Copg2, Coatomer subunit gamma-2, Rattus norvegicus

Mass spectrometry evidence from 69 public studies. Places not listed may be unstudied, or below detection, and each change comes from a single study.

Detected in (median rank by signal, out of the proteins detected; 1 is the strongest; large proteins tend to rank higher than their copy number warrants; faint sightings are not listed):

- spermatids	#390 of 4200 (1 study)
- spermatocytes	#400 of 4300 (1 study)
- prostate	#440 of 3900 (1 study)
- neocortex	#550 of 3300 (1 study)
- C6 cells	#360 of 1300 (1 study)
- skeletal muscle	#410 of 1700 (1 study)
- Sertoli cells	#660 of 4400 (1 study)
- PC12 cells	#750 of 3600 (3 studies, 740 to 1700)
- INS-1E cells	#1100 of 6300 (2 studies, 920 to 1300)
- ependymal cells	#490 of 1100 (1 study)
- heart primordium	#1300 of 7200 (1 study)
- thymus	#1000 of 3800 (1 study)
- kidney tubules	#1400 of 5900 (1 study)
- neurointermediate lobe of pituitary	#1500 of 7400 (2 studies)
- primitive heart tube	#1500 of 7100 (1 study)
- INS-1 832/13 cells	#1100 of 3200 (1 study)
- left atrium	#1400 of 5600 (1 study)
- submandibular gland	#1300 of 4700 (1 study)
- R28 cells	#1300 of 4200 (1 study)
- cultured neuronal cells	#1600 of 6300 (1 study)
- oligodendrocyte precursor cells	#1200 of 3400 (1 study)
- right atrium	#1500 of 5700 (1 study)
- cerebellar white matter	#1500 of 4900 (1 study)
- glomerulus	#1700 of 6200 (1 study)
- cerebellum molecular layer	#1600 of 5100 (1 study)
- heart ventricle	#1000 of 2100 (1 study)
- NR8383 cells	#1800 of 6000 (1 study)
- INS-1 cells	#1800 of 5000 (1 study)
- liver	#1500 of 3400 (11 studies, middle half 1300 to 1600)
- heart left ventricle	#1500 of 3400 (3 studies, 1100 to 2600)
- testis	#1400 of 3000 (4 studies, 1100 to 1800)
- heart	#2000 of 5500 (4 studies, 1200 to 2600)
- hippocampus	#1900 of 4800 (7 studies, 1200 to 2900)
- kidney	#2000 of 5100 (5 studies, 1400 to 2900)
- lung	#2000 of 5100 (3 studies, 1900 to 2600)
- lateral septum	#1700 of 3800 (1 study)
- astrocytes	#1700 of 3700 (1 study)
- right ventricle	#2100 of 5300 (1 study)
- cardiomyocytes	#1800 of 4000 (3 studies, 1700 to 2700)
- left ventricle	#2200 of 5400 (1 study)
- RCS cells	#1800 of 3400 (1 study)
- medial amygdala	#2100 of 4500 (1 study)
- spleen	#1600 of 2600 (1 study)
- frontal cortex	#2500 of 5800 (2 studies, 1600 to 3300)
- cortical neurons	#2200 of 4700 (1 study)
- trigeminal ganglion	#2300 of 4800 (1 study)
- medial prefrontal cortex	#2300 of 4500 (1 study)
- cardiac fibroblasts	#1800 of 2800 (1 study)
- brain	#2000 of 3300 (3 studies, 1700 to 4000)
- nucleus accumbens	#2700 of 5900 (2 studies, 2600 to 2900)
- spinal cord	#3000 of 6200 (3 studies, 1800 to 4000)
- bone marrow mesenchymal stromal cells	#3300 of 7300 (1 study)

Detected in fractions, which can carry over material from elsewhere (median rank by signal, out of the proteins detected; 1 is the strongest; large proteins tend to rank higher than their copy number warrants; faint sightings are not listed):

- INS-1E cells, membranes	#610 of 9300 (1 study)
- L6 myoblasts, membranes	#1400 of 6200 (1 study)

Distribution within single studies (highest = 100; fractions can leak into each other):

- left atrium 100, right atrium 97, right ventricle 47, left ventricle 46
- skeletal muscle 100, heart 20, testis 10, liver 6, down to lung 4
- testis 100, kidney 51, lung 42, skeletal muscle 23
- fractions of INS-1E cells: membranes 100, whole 42, nucleus 15, cytoplasm 14

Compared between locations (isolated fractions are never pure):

- Rattus norvegicus INS-1E cells; cytoplasm vs total lysate: 3.9× lower (n=3)
- Rattus norvegicus INS-1E cells; membrane fraction vs total lysate: 1.9× higher (n=3)
- Rattus norvegicus INS-1E cells; nucleus vs total lysate: 3× lower (n=3)
- heart tissue of rats; left atrium vs left ventricle: 2.1× higher (n=3)
- Rattus norvegicus; leg muscle vs kidney: 2× lower (n=4)
- Rattus norvegicus; testis vs liver, both fresh frozen: 1.8× higher (n=4)
- Rattus norvegicus; testis vs kidney: 2× higher (n=4)